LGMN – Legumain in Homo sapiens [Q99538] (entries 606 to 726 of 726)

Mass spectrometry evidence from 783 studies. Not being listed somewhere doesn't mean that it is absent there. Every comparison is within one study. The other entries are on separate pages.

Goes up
- Sertoli cell only syndrome vs obstructive azoospermia with normal spermatogenesis [formalin-fixed paraffin-embedded testis biopsies from men with azoospermia]: 2.3-fold (n=9)
- PMA-differentiated M0 macrophages vs undifferentiated THP-1 monocytes [PMA-differentiated human THP-1 macrophages vs human THP-1 cells]: quantified only in M0 (n=3)
- M1-like polarization (IFN-gamma + LPS) vs M0 macrophages [PMA-differentiated human THP-1 macrophages]: 2.1-fold (n=3)
- 2% DMSO vs N2B27 medium without DMSO [human naive pluripotent stem cells differentiated in 2D culture toward trophectoderm]: 2-fold
- H2O2 (60 min) vs untreated [chromatin fraction of human U2OS cells]: 2.5-fold (n=4)
- recipients 4 weeks after transplantation vs donors before transplantation [urine of people in living kidney transplantation]: 2.7-fold (n=23)
- 1 nM R1881 for 14 h vs DMSO [human VCaP prostate cancer cells after 2 days in hormone-deprived medium]: 1.9-fold (n=3)
- 1 nM R1881 for 28 h vs DMSO [human VCaP prostate cancer cells after 2 days in hormone-deprived medium]: 2.1-fold (n=3)
- GRASP55 knockout vs wild type [secreted proteins in culture medium of human WI-26 fibroblasts]: 2.2-fold (n=4)
- aging vs control [human WI-38 fibroblast cells]: 2.3-fold

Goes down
- actinomycin D + nutlin-3a vs untreated [human A549 lung carcinoma cells (lysate)]: 4.6-fold (n=3)
- influenza A virus infection (18 h) vs mock [human A549 cells]: 2.9-fold (n=3)
- SARS-CoV-2 infection (24 h) vs uninfected [human A549-ACE2 cells]: 1.6-fold (n=2)
- Crohn's disease affected area vs control [ascending colon biopsies from pediatric patients]: 2.2-fold (n=32)
- ulcerative colitis affected area vs control [ascending colon biopsies from pediatric patients]: 2.5-fold (n=30)
- SARS-CoV-2 infection (24 h) vs mock [human Calu-3 cells]: 1.6-fold (n=3)
- day 25 vs day 0 of differentiation [human cerebral organoids derived from stem cells]: 1.9-fold (n=4)
- day 43 vs day 0 of differentiation [human cerebral organoids derived from stem cells]: 2.1-fold (n=4)
- day 70 vs day 0 of differentiation [human cerebral organoids derived from stem cells]: 3.4-fold (n=4)
- day 120 vs day 0 of differentiation [human cerebral organoids derived from stem cells]: 3.6-fold (n=4)
- primary colorectal cancer tumour vs normal colon tissue [formalin-fixed paraffin-embedded tissue from colorectal cancer patients]: 1.7-fold (n=16)
- differentiated cells vs stem cells [differentiated epithelial cells of human colon organoids grown in vitro vs stem cells of human colon organoids grown in vitro]: 1.5-fold (n=3)
- colorectal adenocarcinoma vs matched benign colonic mucosa [colorectal adenocarcinoma tissue of colorectal cancer patients vs colonic mucosa of colorectal cancer patients]: 1.9-fold (n=15)
- 1% O2 vs 20% O2 for 7 days [primary human coronary artery endothelial cells cultured for 7 days]: 3.9-fold (n=5)
- cortical organoids (IDMA medium) vs undifferentiated iPSCs [10-week cortical organoids differentiated from human induced pluripotent stem cells vs human induced pluripotent stem cells (UCLiOO017-A-1 line)]: quantified only in iPSC (n=3)
- Torin plus ATR inhibitor vs Torin alone [cultured human cells (FamC set)]: 1.3-fold (n=4)
- C7 (10 µM, 1 h) vs DMSO, both stimulated with bFGF [human D425 medulloblastoma cells]: 2.1-fold (n=3)
- rosiglitazone vs solvent control [adipocytes differentiated in culture from stromal vascular fraction cells of human subcutaneous adipose tissue]: 3.5-fold (n=7)
- ATP5MG-tFT vs ILE-Deg-tFT expression [human HEK293 Flp-In T-REx cells]: 1.5-fold (n=4)
- GTPBP8 knockout vs wild type [mitochondria isolated from human HEK293 cells]: 2.7-fold (n=3)
- ferric ammonium citrate vs vehicle [human HEK-293 cells]: 4.3-fold (n=3)
- cycloheximide (100 µg/ml, 24 h) vs DMSO [human HEK293 cells]: 1.4-fold (n=3)
- AOX expression in COX6B1 knockout vs COX6B1 knockout [human HEK293 cells]: 1.6-fold (n=3)
- doxycycline-induced SPG7 E409Q vs uninduced (DMSO) [human HEK cells with inducible His-tagged SPG7]: 1.6-fold (n=5)
- chronic heat stress 39 °C for 1 day vs 37 °C, wild type [human HEK293T cells]: 2.1-fold (n=3)
- chronic heat stress 39 °C for 1 day vs 37 °C, Hsp90α knockout [human HEK293T cells]: 2.3-fold (n=3)
- chronic heat stress 39 °C for 4 days vs 37 °C, Hsp90α knockout [human HEK293T cells]: 1.9-fold (n=3)
- LYSET knockout vs wild type [lysosomes purified from human HEK293T cells]: 20-fold (n=3)
- serum-free substitute vs fetal bovine serum at seeding, 1 week culture [3D spheroids of primary human hepatocytes]: 1.5-fold (n=4)
- simvastatin (25 µM, 48 h) vs vehicle control [human HepG2 cells]: quantified only in control (n=3, technical repeats)
- vaccinia virus 18 h vs 18 h mock [human HFFF-TERT fibroblasts]: 1.4-fold (n=3)
- MVA infection (12 h) vs mock-infected [human HFFF-TERT telomerase-immortalised foreskin fibroblasts]: 1.8-fold (n=2)
- MVA infection (18 h) vs mock-infected [human HFFF-TERT telomerase-immortalised foreskin fibroblasts]: 2.5-fold (n=2)
- MVA infection with cytosine arabinoside (18 h) vs mock-infected [human HFFF-TERT telomerase-immortalised foreskin fibroblasts]: 2.6-fold (n=2)
- MERS-CoV infection (24 h) vs mock [human Huh7 hepatoma cells]: 1.6-fold (n=3)
- 10 mM FAC vs untreated [human Huh7 hepatoma cells]: 1.5-fold (n=4)
- Zika virus infection vs mock, in empty-vector control cells [human Huh7.5 hepatoma cells transduced with lentivirus]: 2.6-fold (n=4)
- dengue virus 2 infection vs mock, in empty-vector control cells [human Huh7.5 hepatoma cells transduced with lentivirus]: 2.1-fold (n=5)
- day 8 vs day 0 of neuronal differentiation [H9 human embryonic stem cells differentiating into induced neurons by NGN2 induction]: 1.7-fold (n=2)
- day 10 vs day 0 of neuronal differentiation [H9 human embryonic stem cells differentiating into induced neurons by NGN2 induction]: 1.7-fold (n=2)
- day 12 vs day 0 of neuronal differentiation [H9 human embryonic stem cells differentiating into induced neurons by NGN2 induction]: 1.8-fold (n=2)
- 9 days of differentiation vs undifferentiated iPSCs [human iPSC-derived NGN2-induced glial-free excitatory neurons (igNeurons) differentiated from iPSCs]: 2.6-fold (n=3)
- day 40 neurons vs undifferentiated iPSCs [human iPSC-derived NGN2-induced glial-free excitatory neurons (igNeurons) differentiated from iPSCs]: 4.9-fold (n=3)
- day 14 of neuronal induction vs undifferentiated iPSCs [human iPSC-derived cells carrying doxycycline-inducible NGN2, cultured feeder-free]: 1.7-fold (n=3)
- iPSC 201B7 vs parental dermal fibroblasts [human induced pluripotent stem cells 201B7 vs human dermal fibroblasts HDF1388 in culture]: 9.5-fold (n=3)
- LPS (100 ng/ml, 24 h) vs untreated [human iPSC-derived microglia from healthy control lines]: 2.2-fold (n=2, technical repeats)
- day 7 of neuronal differentiation vs undifferentiated iPSCs [human KOLF2.1J iPSCs differentiated into neurons in culture]: 2.9-fold (n=5)
- day 10 of neuronal differentiation vs undifferentiated iPSCs [human KOLF2.1J iPSCs differentiated into neurons in culture]: 4.3-fold (n=5)
- day 14 of neuronal differentiation vs undifferentiated iPSCs [human KOLF2.1J iPSCs differentiated into neurons in culture]: 4.3-fold (n=5)
- day 21 of neuronal differentiation vs undifferentiated iPSCs [human KOLF2.1J iPSCs differentiated into neurons in culture]: 3.7-fold (n=5)
- day 28 of neuronal differentiation vs undifferentiated iPSCs [human KOLF2.1J iPSCs differentiated into neurons in culture]: 4.2-fold (n=5)
- H1N1 (MOI 5, 5 days) vs mock infection [human iPSC-derived (KOLF2.1J) neurons differentiated for 21 days]: 2.1-fold (n=3)
- HSV-1 (MOI 1, 5 days) vs mock infection [human iPSC-derived (KOLF2.1J) neurons differentiated for 21 days]: 4.6-fold (n=3)
- day 21 of differentiation vs day 0 iPSCs [human Ff-I01 iPSCs differentiated into hepatocyte-like cells in 2D culture]: 1.5-fold (n=3)
- basal-out suspension culture vs Matrigel culture, both in differentiation medium for 6 days [human jejunal enteroids derived from adult stem cells]: 1.7-fold (n=4)
- apical-out suspension culture vs Matrigel culture, both in differentiation medium for 6 days [human jejunal enteroids derived from adult stem cells]: 1.9-fold (n=4)
- chronic BRAF-inhibitor resistant vs parental, both DMSO-treated [human K029A melanoma cells]: 1.4-fold (n=3)
- ATP6V1E1 knockdown vs non-targeting control [lysosomes isolated by Lyso-IP from human K562 CRISPRi cells (total lysosomal extract)]: 6.5-fold (n=3)
- hypoxia (1% O2, 48 h) vs normoxia at day 20 [iPSC-derived kidney organoids at day 20 of differentiation]: 3.9-fold (n=4)
- day 34 vs day 22 of differentiation [kidney organoids differentiated from human induced pluripotent stem cells]: 1.5-fold (n=3)
- liver metastasis vs normal adjacent colon mucosa [liver tissue of patients with metastatic colorectal cancer vs colon tissue of patients with metastatic colorectal cancer]: 3.7-fold (n=4)
- compound T (48 h) vs DMSO [human LNCaP cells]: 8.5-fold (n=3)
- A-83-01 vs no inhibitor, both with TGFb [human LX2 hepatic stellate cells]: 2-fold (n=3)
- tamoxifen-resistant (TAMR) vs parental, both serum-starved and unstimulated [human MCF7 breast cancer cells]: 1.5-fold (n=3)
- TR-57 (150 nM, 48 h) vs DMSO vehicle [human MDA-MB-231 triple-negative breast cancer cells]: 1.6-fold (n=11)
- E14 (1 µM, 18 h) vs DMSO [human MM.1S multiple myeloma cells]: 1.9-fold (n=4)
- M1 polarization (LPS + IFN-gamma) vs M2 polarization (IL-4 + IL-13) [in vitro polarized macrophages derived from blood monocytes of healthy donors]: 14-fold (n=3)
- day 21 neural stem cells vs day 0 iPSCs [3D neural stem cell spheroids derived from human SBAD2 iPSCs by neural induction vs human SBAD2 induced pluripotent stem cells]: quantified only in hiPSC D0 (n=5)
- sotorasib (5 days) vs DMSO [human pancreatic ductal adenocarcinoma cells]: 1.8-fold (n=3)
- day 18 vs day 0 of neuronal induction, 3D culture [human ReNcell neural stem cells differentiated into neurons]: 1.9-fold (n=2)
- 48 h after enzymatic dissociation vs undissociated monolayer [human induced pluripotent stem cell-derived retinal pigment epithelium monolayers]: 1.7-fold (n=3)
- 10 µM TBBPA vs DMSO (8 days) [in vitro differentiated human SGBS adipocytes]: 2.1-fold (n=4)
- 10 µM TCBPA vs DMSO (8 days) [in vitro differentiated human SGBS adipocytes]: 1.8-fold (n=4)
- differentiation for 10 days vs undifferentiated, wild type [human SH-SY5Y neuroblastoma cells]: 1.7-fold (n=3)
- 2 days after wounding vs 1 day after wounding [full-thickness skin biopsies from leg wounds of healthy older adults]: 1.5-fold (n=14)
- leiomyosarcoma vs undifferentiated pleomorphic sarcoma [formalin-fixed paraffin-embedded soft tissue sarcoma tumours from patients]: 1.7-fold (n=10)
- synovial sarcoma vs undifferentiated pleomorphic sarcoma [formalin-fixed paraffin-embedded soft tissue sarcoma tumours from patients]: 2-fold (n=8)
- periprosthetic joint infection vs non-infectious arthroplasty failure [sonicate fluid from arthroplasty components removed at revision surgery from people]: 2.4-fold (n=24)
- M2-like polarization (IL-4 + IL-13) vs M0 macrophages [PMA-differentiated human THP-1 macrophages]: 2.4-fold (n=3)
- temozolomide for 6 days vs untreated [human U251 glioblastoma cells under continuous temozolomide treatment]: 1.8-fold (n=5)
- etoposide-resistant WERI-ETOR vs parental WERI-RB1 [human WERI-RB1 retinoblastoma cells]: 1.7-fold (n=5)

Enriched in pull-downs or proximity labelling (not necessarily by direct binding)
- AHA-labeled newly synthesized protein enrichment vs methionine-only negative control, both untreated [newly synthesized proteins enriched by click chemistry from culture medium of human A375 melanoma cells]: quantified only in AHA control (n=4)
- HA-ATL3 pull-down vs HA tag alone, mock-infected [anti-HA pull-downs from human A549 cells constitutively expressing HA-tagged proteins]: quantified only in ATL3 mock (n=4)
- HA-calnexin pull-down vs HA tag alone, mock-infected [anti-HA pull-downs from human A549 cells constitutively expressing HA-tagged proteins]: quantified only in CNX mock (n=4)
- 6psHA pull-down vs biotin alone [pull-downs with NeutrAvidin beads from lysates of human bone marrow stromal cells]: quantified only in 6psHA (n=5)
- nanoparticle set B enrichment vs no nanoparticles [human cerebrospinal fluid peptides in the flow-through of mixed-mode anion exchange glycopeptide enrichment]: 4.2-fold (n=2)
- IL-23alpha co-IP vs empty vector, both UV-irradiated [co-immunoprecipitates from transfected human cells]: 5.3-fold (n=3)
- x-alk-TA probe with UV vs without UV [neutravidin pull-downs of clicked probe-labeled proteins from human epithelial cancer cells]: quantified only in x-alk-TA UV (n=4)
- HA lysosome IP vs FLAG control IP, both DMSO-treated [lysosome immunoprecipitates (LysoIP, HA-tagged) from patient-derived glioblastoma stem-like cells vs FLAG-tag control immunoprecipitates from patient-derived glioblastoma stem-like cells]: quantified only in HA DMSO (n=4)
- HA lysosome IP vs FLAG control IP, both mepazine-treated [lysosome immunoprecipitates (LysoIP, HA-tagged) from patient-derived glioblastoma stem-like cells vs FLAG-tag control immunoprecipitates from patient-derived glioblastoma stem-like cells]: quantified only in HA mepazine (n=4)
- wild-type GCase pull-down vs empty vector control [anti-FLAG pull-downs from human Flp-In T-REx HEK293 cells inducibly expressing V5-FLAG-tagged GCase or empty vector]: 7.4-fold (n=2)
- E326K GCase pull-down vs empty vector control [anti-FLAG pull-downs from human Flp-In T-REx HEK293 cells inducibly expressing V5-FLAG-tagged GCase or empty vector]: 9.8-fold (n=2)
- L444P GCase pull-down vs empty vector control [anti-FLAG pull-downs from human Flp-In T-REx HEK293 cells inducibly expressing V5-FLAG-tagged GCase or empty vector]: 6.8-fold (n=2)
- K57A-Rlig1 pull-down vs bead control, menadione-treated cells [pull-downs with recombinant K57A-Rlig1 from lysates of human HEK293 Rlig1-knockout cells vs pull-downs with beads alone from lysates of human HEK293 Rlig1-knockout cells]: 3.8-fold (n=3)
- TMEM192-3xHA vs TMEM192-2xFLAG IP, in TECPR2 mutant cells [lysosome immunoprecipitations from human 293T cells expressing tagged TMEM192]: 140-fold (n=4)
- proN6pA probe (100 µM) vs DMSO [probe-labelled protein enrichments from human HEK293T cells]: 7.6-fold (n=4)
- 673A-MA probe pull-down vs DMSO no-probe control [streptavidin pull-downs from human cells with doxycycline-induced NRAS Q61R expression after 14 days of senescence induction]: 5.9-fold (n=4)
- 3D spheres enriched for cancer stem cells vs adherent 2D culture [primary high-grade serous ovarian cancer cells derived from patient ascites and cultured ex vivo]: 2.3-fold (n=10)

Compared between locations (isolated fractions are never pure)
- late vs early endosomes, infected without amphotericin B [Homo sapiens A549 cells]: 1.6-fold higher (n=3)
- exomeres vs extracellular vesicle pellet, 2D culture [conditioned medium of human DiFi colorectal cancer cells]: 11-fold higher (n=3)
- supermeres vs extracellular vesicle pellet, 2D culture [conditioned medium of human DiFi colorectal cancer cells]: 23-fold higher (n=3)
- supermeres vs extracellular vesicle pellet, 3D culture [conditioned medium of human DiFi colorectal cancer cells]: 3-fold higher (n=3)
- fibroblasts vs iPSCs [Homo sapiens]: 1.6-fold higher (n=3)
- microsomes vs cell lysate [human HEK293T cells expressing cleavable epitope-tagged SEC61b]: 1.9-fold higher (n=3)
- HepG2 cells vs PH5CH hepatocytes [Homo sapiens]: 1.7-fold higher (n=3)
- HLE cells vs PH5CH hepatocytes [Homo sapiens]: 2.7-fold lower (n=3)
- neurites vs somata, wild-type ZNF804A [Homo sapiens iPSC-derived cortical neurons]: 3.2-fold lower (n=5)
- nucleus vs whole cell input [human neural stem cells]: 3.2-fold lower (n=4)
- nucleus vs cytosol [human neural stem cells]: 3.7-fold lower (n=4)
- SCC-25 cells vs HSC-6 cells [Homo sapiens]: 1.7-fold higher (n=3)
- whole adipose tissue vs stromal vascular fraction [Homo sapiens]: 4.3-fold lower (n=7)